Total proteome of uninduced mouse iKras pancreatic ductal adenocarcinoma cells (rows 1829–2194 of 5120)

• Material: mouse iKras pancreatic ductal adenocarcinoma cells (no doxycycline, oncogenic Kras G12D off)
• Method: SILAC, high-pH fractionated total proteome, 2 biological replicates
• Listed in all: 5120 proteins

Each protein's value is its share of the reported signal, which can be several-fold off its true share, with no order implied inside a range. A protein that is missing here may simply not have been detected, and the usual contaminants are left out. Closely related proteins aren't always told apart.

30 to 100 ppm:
symbol	protein
Aak1	AP2-associated protein kinase 1
Abcb10	ATP-binding cassette sub-family B member 10, mitochondrial
Abi1	Abl interactor 1
Acot8	Acyl-coenzyme A thioesterase 8
Add3	Gamma-adducin
Ahcyl2	Putative adenosylhomocysteinase 3
Akap12	A-kinase anchor protein 12
Akap8	A-kinase anchor protein 8
Akap9	A-kinase anchor protein 9
Akr7a2	Aflatoxin B1 aldehyde reductase member 2
Anapc1	Anaphase-promoting complex subunit 1
Ankrd50	Ankyrin repeat domain 50
Ano6	Anoctamin-6
Arfgap1	ADP-ribosylation factor GTPase-activating protein 1
Arfgap2	ADP-ribosylation factor GTPase-activating protein 2
Arfgap3	ADP-ribosylation factor GTPase-activating protein 3
Arhgef18	Rho guanine nucleotide exchange factor 18
Arhgef40	Rho guanine nucleotide exchange factor 40
Arih1	E3 ubiquitin-protein ligase ARIH1
Arl6ip5	PRA1 family protein 3
Armc6	Armadillo repeat-containing protein 6
Arsa	Arylsulfatase A
Ascc2	Activating signal cointegrator 1 complex subunit 2
Ascc3	Activating signal cointegrator 1 complex subunit 3
Atp2a2	Sarcoplasmic/endoplasmic reticulum calcium ATPase 2
Atp5mk	ATP synthase F(0) complex subunit k, mitochondrial
Atxn2	Ataxin-2
Axl	Tyrosine-protein kinase receptor UFO
Blvrb	Flavin reductase (NADPH)
Bms1	BMS1 homolog, ribosome assembly protein (Yeast)
Brox	BRO1 domain-containing protein BROX
Bysl	Bystin
Cacna1e	Voltage-dependent R-type calcium channel subunit alpha-1E
Carm1	Histone-arginine methyltransferase CARM1
Cask	Peripheral plasma membrane protein CASK
Cbfb	Core-binding factor subunit beta
Cbr1	Carbonyl reductase [NADPH] 1
Ccdc6	Coiled-coil domain-containing protein 6
Cd47	Leukocyte surface antigen CD47
Cdc42ep1	Cdc42 effector protein 1
Cdk18	Cyclin-dependent kinase 18
Cdk5	Cyclin-dependent kinase 5
Cdk6	Cyclin-dependent kinase 6
Cdv3	Protein CDV3
Cep170	Centrosomal protein of 170 kDa
Chchd2	Coiled-coil-helix-coiled-coil-helix domain-containing protein 2
Chmp3	Charged multivesicular body protein 3
Ciao1	Probable cytosolic iron-sulfur protein assembly protein CIAO1
Clns1a	Methylosome subunit pICln
Clpx	ATP-dependent clpX-like chaperone, mitochondrial
Cltb	Clathrin light chain B
Cobll1	Cordon-bleu protein-like 1
Commd2	COMM domain-containing protein 2
Commd5	COMM domain-containing protein 5
Cox7a2	Cytochrome c oxidase subunit 7A2, mitochondrial
Cp	Ceruloplasmin
Crkl	Crk-like protein
Cryzl1	Quinone oxidoreductase-like protein 1
Csnk1d/Csnk1e	Casein kinase I isoform delta
Csnk2a2	Casein kinase II subunit alpha'
Cstf1	Cleavage stimulation factor subunit 1
Cstf3	Cleavage stimulation factor subunit 3
Ctr9	RNA polymerase-associated protein CTR9 homolog
Ctsc	Dipeptidyl peptidase 1
Ctsh	Pro-cathepsin H
Cul5	Cullin-5
D2hgdh	D-2-hydroxyglutarate dehydrogenase, mitochondrial
Dag1	Dystroglycan 1
Dcakd	Dephospho-CoA kinase domain-containing protein
Ddah1	N(G),N(G)-dimethylarginine dimethylaminohydrolase 1
Ddx24	ATP-dependent RNA helicase DDX24
Denr	Density-regulated protein
Dhx29	ATP-dependent RNA helicase DHX29
Dhx30	ATP-dependent RNA helicase DHX30
Dnajb1	DnaJ homolog subfamily B member 1
Dnajc2	DnaJ homolog subfamily C member 2
Dnttip2	Deoxynucleotidyltransferase terminal-interacting protein 2
Dpp7	Dipeptidyl peptidase 2
Dpy30	Protein dpy-30 homolog
Dtymk	Thymidylate kinase
Dynll1	Dynein light chain 1, cytoplasmic
Ech1	Delta(3,5)-Delta(2,4)-dienoyl-CoA isomerase, mitochondrial
Echdc1	Ethylmalonyl-CoA decarboxylase
Echdc2	Enoyl-CoA hydratase domain-containing protein 2, mitochondrial
Eefsec	Selenocysteine-specific elongation factor
Eif2b3	Translation initiation factor eIF2B subunit gamma
Eif2b4	Translation initiation factor eIF2B subunit delta
Eif4a2	Eukaryotic initiation factor 4A-II
Emc2	ER membrane protein complex subunit 2
Emg1	Ribosomal RNA small subunit methyltransferase NEP1
Enah	Protein enabled homolog
Epha2	Ephrin type-A receptor 2
Eps15	Epidermal growth factor receptor substrate 15
Erp29	Endoplasmic reticulum resident protein 29
Exoc1	Exocyst complex component 1
Exoc3	Exocyst complex component 3
Exoc8	Exocyst complex component 8
Exosc4	Exosome complex component RRP41
Exosc5	Exosome complex component RRP46
Exosc7	Exosome complex exonuclease RRP42
Fam107b	Protein FAM107B
Fam98a	Protein FAM98A
Fbxo22	F-box only protein 22
Fen1	Flap endonuclease 1
Fhl3	Four and a half LIM domains protein 3
Fip1l1	Pre-mRNA 3'-end-processing factor FIP1
Fmnl3	Formin-like protein 3
Gak	Cyclin-G-associated kinase
Galc	Galactocerebrosidase
Gamt	Guanidinoacetate N-methyltransferase
Gar1	H/ACA ribonucleoprotein complex subunit 1
Gimd1	GTPase IMAP family member GIMD1
Gipc2	PDZ domain-containing protein GIPC2
Git1	ARF GTPase-activating protein GIT1
Git2	GIT ArfGAP 2
Glrx5	Glutaredoxin-related protein 5, mitochondrial
Gna11	Guanine nucleotide-binding protein subunit alpha-11
Golgb1	Golgin B1
Gpc1	Glypican-1
Gpd1l	Glycerol-3-phosphate dehydrogenase 1-like protein
Grn	Progranulin
Gsk3b	Glycogen synthase kinase-3 beta
Gstz1	Maleylacetoacetate isomerase
Gtf2f1	General transcription factor IIF subunit 1
Gtf2f2	General transcription factor IIF subunit 2
H1-0	Histone H1.0
Hagh	Hydroxyacylglutathione hydrolase, mitochondrial
Hars2	Histidine--tRNA ligase, mitochondrial
Hdhd2	Haloacid dehalogenase-like hydrolase domain-containing protein 2
Hibadh	3-hydroxyisobutyrate dehydrogenase, mitochondrial
Hmgcl	Hydroxymethylglutaryl-CoA lyase, mitochondrial
Hsd17b12	Very-long-chain 3-oxoacyl-CoA reductase
Hypk	Huntingtin-interacting protein K
Ifi35	Interferon-induced 35 kDa protein homolog
Ilkap	Integrin-linked kinase-associated serine/threonine phosphatase 2C
Iqgap2	Ras GTPase-activating-like protein IQGAP2
Ist1	IST1 homolog
Ivns1abp	Influenza virus NS1A-binding protein homolog
Kank2	KN motif and ankyrin repeat domain-containing protein 2
Kgd4	Alpha-ketoglutarate dehydrogenase component 4
Kif3b	Kinesin-like protein KIF3B
Kifap3	Kinesin-associated protein 3
Lamtor2	Ragulator complex protein LAMTOR2
Lamtor5	Ragulator complex protein LAMTOR5
Lancl1	Glutathione S-transferase LANCL1
Lipa	Lysosomal acid lipase/cholesteryl ester hydrolase
Llgl1	Lethal(2) giant larvae protein homolog 1
Lsm12	Protein LSM12
Luzp1	Leucine zipper protein 1
Map2	Microtubule-associated protein 2
Map2k2	Dual specificity mitogen-activated protein kinase kinase 2
Mapk9	Mitogen-activated protein kinase 9
Mapre2	Microtubule-associated protein RP/EB family member 2
Mbd3	Methyl-CpG-binding domain protein 3
Mbnl2	Muscleblind-like protein 2
Mcat	Malonyl-CoA-acyl carrier protein transacylase, mitochondrial
Mccc1	Methylcrotonoyl-CoA carboxylase subunit alpha, mitochondrial
Mesd	LRP chaperone MESD
Metap2	Methionine aminopeptidase 2
Mettl26	Methyltransferase-like 26
Mgst3	Glutathione S-transferase 3, mitochondrial
Micu1	Calcium uptake protein 1, mitochondrial
Mindy1	Ubiquitin carboxyl-terminal hydrolase MINDY-1
Minpp1	Multiple inositol polyphosphate phosphatase 1
Mix23	Protein MIX23
Mob4	MOB-like protein phocein
Mrpl15	Large ribosomal subunit protein uL15m
Mrpl39	Large ribosomal subunit protein mL39
Mrpl9	Large ribosomal subunit protein bL9m
Mrps10	Small ribosomal subunit protein uS10m
Mrps23	Small ribosomal subunit protein mS23
Mrps27	Small ribosomal subunit protein mS27
Mrps30	Large ribosomal subunit protein mL65
Mtx1	Metaxin-1
Mtx2	Metaxin-2
Myadm	Myeloid-associated differentiation marker
Mydgf	Myeloid-derived growth factor
Myo9b	Unconventional myosin-IXb
Ncaph	Condensin complex subunit 2
Ncoa5	Nuclear receptor coactivator 5
Ndrg3	Protein NDRG3
Ndufs4	NADH dehydrogenase [ubiquinone] iron-sulfur protein 4, mitochondrial
Ndufs5	NADH dehydrogenase [ubiquinone] iron-sulfur protein 5
Nelfb	Negative elongation factor B
Nfs1	Cysteine desulfurase
Nipsnap1	Protein NipSnap homolog 1
Nolc1	Nucleolar and coiled-body phosphoprotein 1
Nptn	Neuroplastin
Nudt5	ADP-sugar pyrophosphatase
Nup188	Nucleoporin NUP188
Nup43	Nucleoporin Nup43
Nup85	Nuclear pore complex protein Nup85
Nup88	Nuclear pore complex protein Nup88
Ogfr	Opioid growth factor receptor
Oplah	5-oxoprolinase
Osbpl9	Oxysterol-binding protein-related protein 9
Osgep	tRNA N6-adenosine threonylcarbamoyltransferase
Otud7b	OTU domain-containing protein 7B
Pak1	Serine/threonine-protein kinase PAK 1
Papss2	Bifunctional 3'-phosphoadenosine 5'-phosphosulfate synthase 2
Pccb	Propionyl-CoA carboxylase beta chain, mitochondrial
Pcid2	PCI domain-containing protein 2
Pdcd6	Programmed cell death protein 6
Pelp1	Proline-, glutamic acid- and leucine-rich protein 1
Pes1	Pescadillo homolog
Pgm3	Phosphoacetylglucosamine mutase
Pgp	Glycerol-3-phosphate phosphatase
Pgpep1	Pyroglutamyl-peptidase 1
Pik3c2a	Phosphatidylinositol 4-phosphate 3-kinase C2 domain-containing subunit alpha
Pir	Pirin
Pkn2	Serine/threonine-protein kinase N2
Plcg1	1-phosphatidylinositol 4,5-bisphosphate phosphodiesterase gamma-1
Plpbp	Pyridoxal phosphate homeostasis protein
Plscr1	Phospholipid scramblase 1
Pnn	Pinin
Poldip2	Polymerase delta-interacting protein 2
Poldip3	Polymerase delta-interacting protein 3
Polr2i	DNA-directed RNA polymerase II subunit RPB9
Pon2	Serum paraoxonase/arylesterase 2
Ppih	Peptidyl-prolyl cis-trans isomerase H
Ppm1b	Protein phosphatase 1B
Ppp1r2	Protein phosphatase inhibitor 2
Ppp1r8	Nuclear inhibitor of protein phosphatase 1
Ppp2r5a	Serine/threonine-protein phosphatase 2A 56 kDa regulatory subunit alpha isoform
Ppp3ca	Protein phosphatase 3 catalytic subunit alpha
Ppp3r1	Calcineurin subunit B type 1
Ppp4r1	Serine/threonine-protein phosphatase 4 regulatory subunit 1
Ppp6c	Serine/threonine-protein phosphatase 6 catalytic subunit
Prepl	Prolyl endopeptidase-like
Prkaa1	5'-AMP-activated protein kinase catalytic subunit alpha-1
Prkab1	5'-AMP-activated protein kinase subunit beta-1
Prkaca	cAMP-dependent protein kinase catalytic subunit alpha
Prpf4	U4/U6 small nuclear ribonucleoprotein Prp4
Psmd10	26S proteasome non-ATPase regulatory subunit 10
Psmg4	Proteasome assembly chaperone 4
Pspc1	Paraspeckle component 1
Ptges2	Prostaglandin E synthase 2
Ptgfrn	Prostaglandin F2 receptor negative regulator
Ptgr2	Prostaglandin reductase 2
Ptk2	Focal adhesion kinase 1
Ptrh1	Probable peptidyl-tRNA hydrolase
Pum1	Pumilio homolog 1
Pwp1	Periodic tryptophan protein 1 homolog
Qdpr	Dihydropteridine reductase
Qki	KH domain-containing RNA-binding protein QKI
QNG1	Queuosine 5'-phosphate N-glycosylase/hydrolase
Rab21	Ras-related protein Rab-21
Rab5a	Ras-related protein Rab-5A
Rabgap1	Rab GTPase-activating protein 1
Rars2	Probable arginine--tRNA ligase, mitochondrial
Rbm12	RNA-binding protein 12
Rbm15	RNA-binding protein 15
Rbpms	RNA-binding protein with multiple splicing
Rdh10	Retinol dehydrogenase 10
Relch	RAB11-binding protein RELCH
Ripk1	Receptor-interacting serine/threonine-protein kinase 1
Rnf20	E3 ubiquitin-protein ligase BRE1A
Rrp12	RRP12-like protein
Samm50	Sorting and assembly machinery component 50 homolog
Sap18	Histone deacetylase complex subunit SAP18
Scamp3	Secretory carrier-associated membrane protein 3
Scyl1	N-terminal kinase-like protein
Scyl2	SCY1-like protein 2
Sec16a	Protein transport protein Sec16A
Sec24a	Protein transport protein Sec24A
Sh3pxd2b	SH3 and PX domain-containing protein 2B
Shoc2	Leucine-rich repeat protein SHOC-2
Sirt2	NAD-dependent protein deacetylase sirtuin-2
Skic2	Superkiller complex protein 2
Skic3	Superkiller complex protein 3
Slc25a13	Electrogenic aspartate/glutamate antiporter SLC25A13, mitochondrial
Slirp	SRA stem-loop-interacting RNA-binding protein, mitochondrial
Smarcb1	SWI/SNF-related matrix-associated actin-dependent regulator of chromatin subfamily B member 1
Smarcc2	SWI/SNF complex subunit SMARCC2
Smarce1	SWI/SNF-related matrix-associated actin-dependent regulator of chromatin subfamily E member 1
Snca	Alpha-synuclein
Snrpc	U1 small nuclear ribonucleoprotein C
Snrpf	Small nuclear ribonucleoprotein F
Snx4	Sorting nexin-4
Snx7	Sorting nexin-7
Spart	Spartin
Spats2	Spermatogenesis-associated serine-rich protein 2
Specc1l	Cytospin-A
Spryd4	SPRY domain-containing protein 4
Sptlc2	Serine palmitoyltransferase 2
Sra1	Steroid receptor RNA activator 1
Srp14	Signal recognition particle 14 kDa protein
Ssr1	Translocon-associated protein subunit alpha
Stag2	Cohesin subunit SA-2
Stat6	Signal transducer and transcription activator 6
Stk25	Serine/threonine-protein kinase 25
Sult1c2	Sulfotransferase 1C2
Sumo1	Small ubiquitin-related modifier 1
Surf6	Surfeit locus protein 6
Swap70	Switch-associated protein 70
Syap1	Synapse-associated protein 1
Syne2	Nesprin-2
Tbcb	Tubulin-folding cofactor B
Tfrc	Transferrin receptor protein 1
Timm9	Mitochondrial import inner membrane translocase subunit Tim9
Tle3	Transducin-like enhancer protein 3
Tm9sf2	Transmembrane 9 superfamily member 2
Tnpo2	Transportin-2
Tom1l2	TOM1-like protein 2
Top2a	DNA topoisomerase 2-alpha
Top2b	DNA topoisomerase 2-beta
Tp53bp1	TP53-binding protein 1
Tpm2	Tropomyosin beta chain
Tpp1	Tripeptidyl-peptidase 1
Tradd	Tumor necrosis factor receptor type 1-associated DEATH domain protein
Trappc3	Trafficking protein particle complex subunit 3
Trim33	E3 ubiquitin-protein ligase TRIM33
Trip12	E3 ubiquitin-protein ligase TRIP12
Trip13	Pachytene checkpoint protein 2 homolog
Trmt2a	tRNA (uracil-5-)-methyltransferase homolog A
Tsg101	Tumor susceptibility gene 101 protein
Ube2c	Ubiquitin-conjugating enzyme E2 C
Ube2z	Ubiquitin-conjugating enzyme E2 Z
Ube3c	Ubiquitin-protein ligase E3C
Ubl4a	Ubiquitin-like protein 4A
Ubr5	E3 ubiquitin-protein ligase UBR5
Usp10	Ubiquitin carboxyl-terminal hydrolase 10
Usp39	Ubiquitin carboxyl-terminal hydrolase 39
Utp14a	U3 small nucleolar RNA-associated protein 14 homolog A
Utp4	U3 small nucleolar RNA-associated protein 4 homolog
Vdac3	Non-selective voltage-gated ion channel VDAC3
Virma	Protein virilizer homolog
Vps11	Vacuolar protein sorting-associated protein 11 homolog
Vps25	Vacuolar protein-sorting-associated protein 25
Vps26c	Vacuolar protein sorting-associated protein 26C
Vps41	Vacuolar protein sorting-associated protein 41 homolog
Vps45	Vacuolar protein sorting-associated protein 45
Vps50	Syndetin
Vrk1	Serine/threonine-protein kinase VRK1
Wbp2	WW domain-binding protein 2
Wdr5	WD repeat-containing protein 5
Wdr70	WD repeat-containing protein 70
Wipi2	WD repeat domain phosphoinositide-interacting protein 2
Xpot	Exportin-T
Ylpm1	YLP motif-containing protein 1
Zfr	Zinc finger RNA-binding protein
Zpr1	Zinc finger protein ZPR1
Zw10	Centromere/kinetochore protein zw10 homolog

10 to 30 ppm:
symbol	protein
Adissp	Adipose-secreted signaling protein
Arpc5l	Actin-related protein 2/3 complex subunit 5-like protein
Atg7	Ubiquitin-like modifier-activating enzyme ATG7
Col18a1	Collagen alpha-1(XVIII) chain
Ddah2	Putative hydrolase DDAH2
Ddx56	Probable ATP-dependent RNA helicase DDX56
Ehbp1l1	EH domain-binding protein 1-like protein 1
Ehd2	EH domain-containing protein 2
Eps15l1	Epidermal growth factor receptor substrate 15-like 1
Gba1	Lysosomal acid glucosylceramidase
Inppl1	Phosphatidylinositol 3,4,5-trisphosphate 5-phosphatase 2
Mrps28	Small ribosomal subunit protein bS1m
Mtfr1l	Mitochondrial fission regulator 1-like
Nle1	Notchless protein homolog 1
Paip1	Polyadenylate-binding protein-interacting protein 1
Plekho2	Pleckstrin homology domain-containing family O member 2
Ppip5k2	Inositol hexakisphosphate and diphosphoinositol-pentakisphosphate kinase 2
Ptpn12	Tyrosine-protein phosphatase non-receptor type 12
Sdcbp	Syntenin-1
Srpra	Signal recognition particle receptor subunit alpha
Stxbp3	Syntaxin-binding protein 3
Ttc27	Tetratricopeptide repeat protein 27
Vps53	Vacuolar protein sorting-associated protein 53 homolog